## MRL1 Mannose 6-phosphate receptor-like protein 1 in Saccharomyces cerevisiae

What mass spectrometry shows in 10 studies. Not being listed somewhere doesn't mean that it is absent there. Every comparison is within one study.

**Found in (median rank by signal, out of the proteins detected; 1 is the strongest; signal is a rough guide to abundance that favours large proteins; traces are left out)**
cultured cells | #2200 of 3700 (2 studies, 1700 to 2600)

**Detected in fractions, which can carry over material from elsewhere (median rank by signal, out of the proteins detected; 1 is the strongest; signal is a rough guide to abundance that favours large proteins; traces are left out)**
cultured cells, vacuolar membrane | #700 of 2600 (1 study)

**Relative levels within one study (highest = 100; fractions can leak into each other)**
fractions of cultured cells: carbonate-washed membranes 100, ER membranes, Rtn1 immunoisolation 59, crude membranes 42, whole 15

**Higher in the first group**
wild-type Saccharomyces cerevisiae cells grown in SCD medium; tunicamycin (4 h) vs untreated: 4.3x (n=4)
wild-type Saccharomyces cerevisiae cells grown in SCD medium; tunicamycin (4 h) vs untreated, in rpn4 deletion cells: 3x (n=4)
Saccharomyces cerevisiae cells grown in synthetic complete glucose medium; ups1Δ vs wild type: 1.7x (n=4)
Saccharomyces cerevisiae cells; 37 °C for 60 min vs 25 °C, wild type: 2.3x (n=3)
vacuoles isolated from Saccharomyces cerevisiae cells; vps1 deletion vs wild type: 3.9x (n=3)

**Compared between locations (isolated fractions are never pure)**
Saccharomyces cerevisiae cells expressing Elo3 bait grown in SCD complete medium; Elo3-isolated ER membranes vs whole cell lysate: 12x higher (n=3)
Saccharomyces cerevisiae cells expressing Rtn1 bait grown in SCD complete medium; Rtn1-isolated ER membranes vs whole cell lysate: 12x higher (n=3)

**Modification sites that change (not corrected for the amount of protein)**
S335 phosphorylation (Q06815): Saccharomyces cerevisiae BY4741 cells; starvation vs exponential growth: 2.5x higher (n=2)
S337 phosphorylation (Q06815): Saccharomyces cerevisiae wild-type cells grown in synthetic dextrose complete medium; nitrogen starvation vs exponential growth, wild type: 1.7x higher (n=6)
S339 phosphorylation (Q06815): Saccharomyces cerevisiae wild-type cells grown in synthetic dextrose complete medium; nitrogen starvation vs exponential growth, wild type: 1.5x higher (n=6)
S339 phosphorylation (Q06815): Saccharomyces cerevisiae BY4741 cells; starvation vs exponential growth: 3.1x higher (n=2)
S342 phosphorylation (Q06815): Saccharomyces cerevisiae BY4741 cells; starvation vs exponential growth: 2x higher (n=2)